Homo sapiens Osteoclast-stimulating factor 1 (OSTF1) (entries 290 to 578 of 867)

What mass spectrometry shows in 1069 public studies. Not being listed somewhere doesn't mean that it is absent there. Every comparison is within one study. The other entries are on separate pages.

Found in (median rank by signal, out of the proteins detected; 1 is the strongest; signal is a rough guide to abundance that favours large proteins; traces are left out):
  thyroid gland | rank 1500 of 4100 (2 studies)
  RD cells | rank 2000 of 7700 (2 studies, 1800 to 2200)
  podocytes | rank 1100 of 2400 (1 study)
  CD34+ bone marrow cells | rank 1500 of 4100 (1 study)
  HMC3 cells | rank 2100 of 8100 (2 studies, 1200 to 3000)
  colorectal cancer organoids | rank 1800 of 6200 (3 studies, 1700 to 4200)
  MDA-MB-231-LM2 cells | rank 1800 of 5600 (1 study)
  SD-1 cells | rank 1800 of 5700 (1 study)
  MDA-MB-436 cells | rank 950 of 1600 (1 study)
  SW1463 cells | rank 2200 of 8600 (1 study)
  drain fluid | rank 900 of 1500 (1 study)
  EA.hy926 cells | rank 2100 of 7900 (2 studies, 2000 to 2200)
  SK-BR-3 cells | rank 1800 of 5600 (3 studies, 1100 to 2000)
  NCI-H1975 cells | rank 1800 of 5500 (2 studies, 1700 to 1900)
  glioblastoma tumor | rank 1300 of 3100 (1 study)
  NCI-H929 cells | rank 2200 of 8500 (1 study)
  SNU-387 cells | rank 1900 of 6300 (2 studies, 1300 to 2500)
  iPSC-derived myoblasts | rank 1800 of 5700 (1 study)
  MUTZ-3 cells | rank 1500 of 4200 (1 study)
  interventricular septum | rank 1800 of 5400 (1 study)
  MCF7 and T47D cells | rank 2100 of 7400 (1 study)
  blastocyst | rank 1800 of 5800 (1 study)
  KG-1 cells | rank 1900 of 6000 (1 study)
  myoblasts | rank 1400 of 3400 (1 study)
  KGN cells | rank 1500 of 4100 (3 studies, 1400 to 2200)
  breast tumor | rank 1400 of 3200 (7 studies, 850 to 2200)
  MDA-MB-415 cells | rank 1500 of 4000 (1 study)
  SK-MEL-147 cells | rank 2200 of 8000 (1 study)
  articular chondrocytes | rank 2100 of 7200 (1 study)
  LM2 cells | rank 2100 of 7400 (1 study)
  colorectal adenoma | rank 1800 of 5200 (2 studies, 1700 to 1800)
  adrenal medulla | rank 1200 of 2400 (1 study)
  MOLT-16 cells | rank 1400 of 3400 (1 study)
  right ventricle myocardium | rank 1300 of 2600 (1 study)
  AC16 cells (Homo sapiens with Severe acute respiratory syndrome coronavirus 2) | rank 1600 of 4400 (1 study)
  melanoma | rank 2100 of 7300 (3 studies, 780 to 3800)
  myoblasts (Homo sapiens with Zika virus) | rank 1400 of 3300 (1 study)
  stem cell-derived islets | rank 1700 of 4700 (1 study)
  cardiac fibroblasts | rank 1400 of 3200 (2 studies, 1300 to 1500)
  SNU-C5 cells (Homo sapiens with Escherichia coli) | rank 2400 of 9100 (1 study)
  U251 cells | rank 2000 of 6600 (2 studies, 1500 to 2600)
  RPMI-8226 cells | rank 1700 of 4900 (3 studies, 830 to 1900)
  KMS-34 cells | rank 1700 of 4700 (1 study)
  liver spheroids | rank 1900 of 5900 (1 study)
  RT-112 cells | rank 1300 of 2600 (2 studies, 1000 to 1500)
  Ishikawa cells | rank 1600 of 3900 (1 study)
  olfactory neuroepithelial cells | rank 1300 of 2900 (1 study)
  iPSC-derived astrocytes (Homo sapiens with JC polyomavirus) | rank 2200 of 7600 (1 study)
  enteroids | rank 2000 of 6300 (1 study)
  dermis | rank 1200 of 2500 (2 studies, 1000 to 1400)
  SNU-C5 cells | rank 2200 of 8000 (1 study)
  ileum | rank 1500 of 3500 (1 study)
  MelJuSo cells | rank 1800 of 5000 (2 studies, 1500 to 2000)
  endothelial cells | rank 1600 of 4300 (1 study)
  hTERT RPE-1 cells | rank 2100 of 7100 (3 studies, 2000 to 2300)
  DKFZ-BT40 cells | rank 1900 of 5600 (1 study)
  EGI-1 cells | rank 1900 of 5800 (1 study)
  dermal microvascular endothelial cells | rank 2100 of 6700 (2 studies, 1700 to 2400)
  HUVEC-CS cells | rank 2000 of 5900 (1 study)
  glioblastoma cells | rank 2200 of 7200 (3 studies, 800 to 3500)
  A431 cells | rank 2000 of 6200 (4 studies, 1400 to 3800)
  fibroblasts (Homo sapiens with human cytomegalovirus) | rank 2100 of 6600 (1 study)
  pancreatic β-like cell spheroids | rank 1200 of 2400 (1 study)
  stratum corneum | rank 1500 of 3500 (1 study)
  PSN1 cells | rank 2400 of 8900 (1 study)
  trophectoderm stem cells | rank 1400 of 3000 (1 study)
  MDA-MB-468 cells | rank 1900 of 5600 (5 studies, 1700 to 2500)
  osteoblasts | rank 2200 of 7100 (1 study)
  temporal lobe | rank 1600 of 3800 (1 study)
  TIG-3 cells | rank 2100 of 6700 (1 study)
  skeletal muscle myotubes | rank 1500 of 3400 (2 studies, 1300 to 1700)
  DLD-1 cells | rank 2100 of 6600 (5 studies, 1700 to 2700)
  LNCaP cells | rank 2100 of 6300 (5 studies, 1500 to 2200)
  prostate | rank 1300 of 2500 (3 studies, 950 to 1700)
  pericytes (Homo sapiens with Severe acute respiratory syndrome coronavirus 2) | rank 2100 of 6500 (1 study)
  A431/CCKBR cells | rank 1600 of 3500 (1 study)
  LM3 cells | rank 1900 of 5300 (1 study)
  pericytes (Homo sapiens with Human immunodeficiency virus 1 with Severe acute respiratory syndrome coronavirus 2) | rank 2100 of 6500 (1 study)
  thoracic aorta | rank 2200 of 6800 (1 study)
  KURAMOCHI cells | rank 1900 of 5100 (1 study)
  RS4;11 cells | rank 2000 of 5800 (1 study)
  MCF-7 cells | rank 2100 of 5900 (23 studies, middle half 1700 to 2700)
  duodenum | rank 1000 of 1500 (1 study)
  cerebellum | rank 1600 of 3400 (2 studies, 1500 to 1700)
  MRC-5 cells | rank 1900 of 4700 (2 studies, 1300 to 2500)
  liver | rank 1900 of 4700 (17 studies, middle half 1500 to 2000)
  NIH:OVCAR-3 cells | rank 1900 of 4900 (1 study)
  WM239A cells | rank 2300 of 7200 (1 study)
  143B cells | rank 1800 of 4500 (1 study)
  hepatic stellate cells | rank 2200 of 6400 (1 study)
  ME-1 cells | rank 2100 of 5800 (1 study)
  HPAC cells | rank 1800 of 4300 (2 studies, 1700 to 1900)
  SET-2 cells | rank 2100 of 5900 (1 study)
  mitral valve | rank 1500 of 3000 (1 study)
  substantia nigra | rank 2000 of 5000 (2 studies, 1400 to 2500)
  mammary epithelial and breast cancer cell lines | rank 1800 of 4300 (1 study)
  cartilage chondrocytes | rank 1500 of 3100 (1 study)
  femoral artery | rank 1700 of 3600 (1 study)
  meibomian gland carcinoma cells | rank 1700 of 3800 (1 study)
  skin mast cells | rank 1500 of 2900 (1 study)
  mesenchymal stem cells | rank 2200 of 6300 (3 studies, 1400 to 3500)
  LS180 cells | rank 2900 of 11000 (1 study)
  Caki-1 cells | rank 1300 of 2200 (1 study)
  subcutaneous adipose tissue | rank 2000 of 4800 (2 studies, 1700 to 2200)
  myotubes | rank 2000 of 4800 (1 study)
  bone marrow plasma cells | rank 2000 of 4900 (2 studies, 1400 to 2600)
  thyroid | rank 1300 of 2200 (1 study)
  meningioma | rank 1300 of 2100 (1 study)
  prostate cancer organoids | rank 2400 of 7100 (1 study)
  foreskin fibroblasts | rank 1600 of 3000 (3 studies, 1100 to 2900)
  urine | rank 1400 of 2300 (1 study)
  U-87 MG cells | rank 2500 of 7400 (3 studies, 1900 to 2800)
  liver sinusoidal endothelial cells | rank 2400 of 6800 (1 study)
  BT-474 cells | rank 2200 of 5800 (4 studies, 1500 to 2400)
  1321N1 cells | rank 3000 of 11000 (1 study)
  PC-3 cells | rank 2400 of 6600 (8 studies, middle half 2200 to 2500)
  cancer-associated fibroblasts | rank 2400 of 6700 (2 studies, 2300 to 2400)
  cerebral cortex | rank 2200 of 5500 (5 studies, 1800 to 2800)
  PANC-1 and stellate cell co-culture | rank 1400 of 2200 (1 study)
  A549 cells (Homo sapiens with Influenza B virus) | rank 2100 of 5300 (1 study)
  brain microvascular endothelial cells | rank 2000 of 4900 (5 studies, 1500 to 2400)
  SupT1 cells | rank 1400 of 2300 (1 study)
  LPS141 cells | rank 2400 of 6600 (1 study)
  HEL92.1.7 cells | rank 2300 of 5800 (1 study)
  lymph node | rank 1300 of 2000 (1 study)
  pancreatic stroma | rank 2200 of 5300 (1 study)
  adipose tissue mast cells | rank 1600 of 3000 (1 study)
  high-grade glioma | rank 2000 of 4600 (1 study)
  SKOV3-IP1 cells | rank 2400 of 6300 (1 study)
  A375 cells | rank 2300 of 6000 (13 studies, middle half 1900 to 2700)
  left ventricle myocardium | rank 1500 of 2700 (1 study)
  RERF-LC-KJ cells | rank 1700 of 3300 (1 study)
  RPTEC/TERT1 cells | rank 1900 of 4000 (1 study)
  medulloblastoma tumor | rank 2700 of 8300 (1 study)
  astrocytes (Homo sapiens with Severe acute respiratory syndrome coronavirus 2) | rank 2200 of 5600 (1 study)
  HCT-15 cells | rank 2300 of 5900 (2 studies, 1100 to 3400)
  fibroblasts | rank 2300 of 5700 (6 studies, 1400 to 3600)
  AC16 cells | rank 2400 of 6500 (2 studies, 1500 to 3400)
  cultured breast cell line | rank 2500 of 6900 (1 study)
  osteosarcoma cells | rank 2500 of 7100 (1 study)
  cytotrophoblast progenitor cells | rank 1600 of 2900 (1 study)
  SK-MEL-2 cells | rank 2400 of 6600 (1 study)
  diffuse intrinsic pontine glioma cells | rank 1900 of 4100 (1 study)
  cerebral organoids | rank 2600 of 7500 (3 studies, 2400 to 5400)
  kidney cortex | rank 2400 of 6200 (1 study)
  fibroblasts (Homo sapiens with Murine respirovirus) | rank 2600 of 7300 (1 study)
  Huh1 cells | rank 2300 of 5900 (2 studies)
  triple-negative breast cancer cells | rank 1400 of 2300 (1 study)
  HepG2 cells | rank 2500 of 7000 (16 studies, middle half 2100 to 3400)
  U2OS cells | rank 2500 of 6500 (14 studies, middle half 2100 to 3200)
  alveolar type 2 epithelial cells | rank 1600 of 2600 (1 study)
  dorsolateral prefrontal cortex | rank 1600 of 2800 (1 study)
  HSB-2 cells | rank 1800 of 3300 (1 study)
  MRC-5 cells (Homo sapiens with Simian adenovirus Y25 with Severe acute respiratory syndrome coronavirus 2) | rank 2400 of 5900 (1 study)
  OCI-Ly1 cells | rank 2700 of 7900 (1 study)
  pleura | rank 2300 of 5500 (1 study)
  kidney tubular epithelial cells | rank 3000 of 9200 (1 study)
  H1975 cells | rank 1700 of 3000 (1 study)
  IGROV1 cells | rank 2200 of 5200 (1 study)
  KG-1a cells | rank 2400 of 6000 (1 study)
  T-REx-293 cells | rank 2600 of 7100 (2 studies, 2400 to 2800)
  cardiac organoids | rank 2200 of 5200 (2 studies, 2000 to 2500)
  pancreas | rank 2500 of 6200 (3 studies, 1200 to 2900)
  iPSC-derived cardiomyocyte differentiation culture | rank 2100 of 4400 (1 study)
  cultured cancer cells | rank 2800 of 8300 (1 study)
  kidney tubulointerstitium | rank 2600 of 6800 (1 study)
  exocrine pancreas | rank 2600 of 6700 (1 study)
  astrocytes (Homo sapiens with Human immunodeficiency virus 1 with Severe acute respiratory syndrome coronavirus 2) | rank 2300 of 5600 (1 study)
  H4 neuroglioma cells | rank 1800 of 3500 (1 study)
  entorhinal cortex | rank 2200 of 4800 (1 study)
  GP2d cells | rank 2500 of 6200 (1 study)
  CaOV3 cells | rank 2200 of 5000 (1 study)
  RCC4 cells | rank 2500 of 6300 (1 study)
  urothelial cells (Homo sapiens with BK polyomavirus) | rank 2700 of 7500 (1 study)
  ABC-1 cells | rank 1800 of 3300 (1 study)
  lentoid bodies | rank 3000 of 8700 (1 study)
  hepatocyte spheroids | rank 1800 of 3200 (3 studies, 1400 to 2500)
  SK-MEL-239 cells | rank 2200 of 4700 (1 study)
  pancreatic tumor epithelium | rank 1800 of 3200 (1 study)
  HFFF-TERT fibroblasts | rank 2700 of 6900 (2 studies, 2200 to 3100)
  1BR3-hTERT cells | rank 2800 of 7400 (1 study)
  sperm | rank 2300 of 5000 (4 studies, 970 to 2600)
  MDA-MB-231 cells | rank 2200 of 4900 (27 studies, middle half 1700 to 2800)
  OKF6/TERT1 cells | rank 2100 of 4100 (1 study)
  hepatocytes | rank 2100 of 4100 (5 studies, 1400 to 3100)
  iPSC-derived midbrain dopaminergic neurons | rank 2700 of 6800 (2 studies, 1900 to 3400)
  HEK293T cells | rank 2500 of 5800 (30 studies, middle half 1700 to 3100)
  urothelial cells | rank 2800 of 7500 (1 study)
  pancreatic duct-like organoids | rank 2300 of 5200 (2 studies, 2100 to 2600)
  Panc-1 cells | rank 2600 of 6200 (6 studies, 1400 to 3400)
  P12-ICHIKAWA cells | rank 1900 of 3300 (1 study)
  granulosa cells | rank 2100 of 4000 (4 studies, 1700 to 2600)
  ascending colon | rank 1600 of 2300 (1 study)
  Ewing sarcoma xenograft tumors (Homo sapiens with Mus musculus) | rank 2500 of 5600 (1 study)
  SUM159PT cells | rank 2500 of 5600 (4 studies, 1400 to 4300)
  Hs 578T cells | rank 2400 of 5500 (1 study)
  amniotic fluid cells | rank 1700 of 2700 (1 study)
  HFFF-TERT fibroblasts (Homo sapiens with Vaccinia virus) | rank 2800 of 6900 (2 studies, 2200 to 3300)
  ovarian carcinoma | rank 2200 of 4400 (1 study)
  primary hepatocytes | rank 2500 of 5400 (2 studies, 2200 to 2700)
  Calu-3 cells (Homo sapiens with Severe acute respiratory syndrome coronavirus 2) | rank 2900 of 7400 (4 studies, 920 to 3700)
  pericytes | rank 2700 of 6500 (1 study)
  pancreatic neuroendocrine neoplasm | rank 2800 of 7000 (1 study)
  COR-L24 cells | rank 3100 of 8500 (1 study)
  NCI-H1650 cells | rank 1900 of 3300 (1 study)
  placenta barrier model | rank 2800 of 7000 (1 study)
  AsPC-1 cells | rank 2500 of 5300 (2 studies, 1700 to 3300)
  Flp-In 293 cells | rank 3000 of 7700 (1 study)
  glioblastoma stem cells | rank 2000 of 3400 (1 study)
  HCT116 cells | rank 2600 of 6000 (23 studies, middle half 2500 to 2900)
  H1299 cells | rank 2900 of 7300 (3 studies, 2200 to 3600)
  A549-ACE2 cells (Homo sapiens with Severe acute respiratory syndrome coronavirus 2) | rank 2500 of 5400 (2 studies, 2400 to 2600)
  olfactory bulb | rank 1800 of 2700 (1 study)
  temporal cortex | rank 2400 of 4800 (2 studies, 2200 to 2500)
  iPSC-derived cardiomyocytes | rank 2700 of 6400 (4 studies, 1700 to 3600)
  fibroblastic foci | rank 1800 of 2700 (1 study)
  astrocytes | rank 2600 of 5600 (1 study)
  A549 cells (Homo sapiens with Influenza A virus) | rank 2900 of 7100 (4 studies, 2400 to 5400)
  NCH82 cells | rank 1700 of 2600 (1 study)
  visceral adipose tissue | rank 1700 of 2500 (1 study)
  JHOC-5 cells | rank 2800 of 6900 (2 studies, 1400 to 4300)
  BT-20 cells | rank 2700 of 6000 (2 studies, 1400 to 4000)
  synovial membrane | rank 2900 of 7000 (1 study)
  A375R cells | rank 2600 of 5600 (1 study)
  pancreatic islets | rank 2900 of 6900 (1 study)
  HPDE cells | rank 1700 of 2500 (1 study)
  A549 cells | rank 2800 of 6500 (24 studies, middle half 2500 to 3200)
  OV81.2 cells | rank 2900 of 7200 (1 study)
  cancer cell lines | rank 2900 of 6900 (2 studies, 2400 to 3400)
  RKO cells | rank 2800 of 6600 (4 studies, 2000 to 3900)
  hippocampal graft (Homo sapiens with Mus musculus) | rank 3100 of 7600 (1 study)
  breast | rank 2800 of 6600 (2 studies, 2100 to 3600)
  Tig120 fibroblasts | rank 2100 of 3500 (1 study)
  KM12 cells | rank 2900 of 6700 (1 study)
  induced neurons | rank 3100 of 7600 (3 studies, 2900 to 5800)
  A549-ACE2 cells (Homo sapiens with Severe acute respiratory syndrome-related coronavirus) | rank 2700 of 5700 (1 study)
  KYSE-270 cells | rank 3300 of 8300 (1 study)
  LX-2 cells | rank 3100 of 7300 (2 studies, 1700 to 4400)
  bile duct | rank 2400 of 4600 (1 study)
  A549-ACE2 cells | rank 2700 of 5400 (2 studies, 2500 to 2800)
  A549 cells (Homo sapiens with Severe acute respiratory syndrome coronavirus 2) | rank 2800 of 6000 (2 studies, 2500 to 3100)
  HepAD38 cells | rank 2400 of 4400 (1 study)
  teratoma | rank 2100 of 3400 (1 study)
  OVSAHO cells | rank 2500 of 5000 (1 study)
  KARPAS-45 cells | rank 2100 of 3400 (1 study)
  iPSC-derived cardiac cells | rank 3000 of 6800 (1 study)
  OE33 cells | rank 2700 of 5500 (1 study)
  exocrine pancreas parenchyma | rank 2800 of 5900 (1 study)
  HFF-1 cells (Homo sapiens with Human betaherpesvirus 5) | rank 2600 of 5100 (1 study)
  22Rv1 cells | rank 2800 of 6000 (5 studies, 690 to 3400)
  occipital artery | rank 2400 of 4200 (1 study)
  myocardium | rank 2800 of 6000 (1 study)
  A-498 cells | rank 3200 of 7400 (1 study)
  medulloblastoma | rank 3200 of 7700 (2 studies, 2700 to 3800)
  hESC-derived organoids | rank 3100 of 7200 (1 study)
  UPMM3 cells | rank 2100 of 3200 (1 study)
  MD55A3 cells | rank 3200 of 7700 (1 study)
  gastric cancer cell lines | rank 3200 of 7500 (1 study)
  craniopharyngioma | rank 2200 of 3600 (1 study)
  PEER cells | rank 2200 of 3400 (1 study)
  OVCAR-3 cells | rank 3500 of 8700 (2 studies, 1800 to 5100)
  brain | rank 2700 of 5100 (3 studies, 1100 to 3400)
  2102Ep cells | rank 2100 of 3200 (1 study)
  right atrium | rank 2700 of 5300 (1 study)
  heart | rank 2500 of 4300 (2 studies, 2100 to 2800)
  K562 cells | rank 3000 of 6500 (18 studies, middle half 1900 to 3500)
  NCI-H1568 cells | rank 3200 of 7200 (1 study)
  NCI-H838 cells | rank 2100 of 3100 (1 study)
  cervical squamous cell carcinoma cells | rank 3000 of 6300 (1 study)
  HSC-6 cells | rank 2200 of 3200 (1 study)
  HPAF-II cells | rank 2300 of 3800 (2 studies, 1800 to 2900)
  HAP1 cells | rank 3200 of 7100 (7 studies, 2800 to 4700)
  BT-549 cells | rank 3200 of 7000 (3 studies, 1900 to 4700)
  OMM2.5 cells | rank 2200 of 3400 (1 study)
  A549-hACE2 cells | rank 3100 of 6700 (1 study)
  DAOY cells | rank 2900 of 5900 (2 studies, 1900 to 4000)
  Calu-3 cells | rank 3300 of 7400 (2 studies, 2500 to 4100)
  metastatic pancreatic ductal adenocarcinoma tumor | rank 3200 of 7000 (1 study)
  HEK293T cells (Homo sapiens with Severe acute respiratory syndrome coronavirus 2) | rank 2800 of 5200 (1 study)
  HEK293 cells | rank 3200 of 7100 (29 studies, middle half 2200 to 3900)
  perirhinal cortex | rank 2700 of 4900 (1 study)
  kidney | rank 2300 of 3400 (4 studies, 1500 to 2700)
  A549 cells (Homo sapiens with Simian adenovirus Y25 with Severe acute respiratory syndrome coronavirus 2) | rank 3100 of 6400 (1 study)
  A549-hACE2 cells (Homo sapiens with Severe acute respiratory syndrome coronavirus 2) | rank 3100 of 6700 (1 study)
  Huh7 cells (Homo sapiens with Severe acute respiratory syndrome coronavirus 2) | rank 2500 of 4200 (1 study)
  adipocytes | rank 2300 of 3700 (2 studies, 1900 to 2800)
  HT-1080 cells | rank 2700 of 5000 (5 studies, 1900 to 5200)
  aortic smooth muscle cells | rank 2800 of 5300 (1 study)
  left atrium | rank 2800 of 5300 (1 study)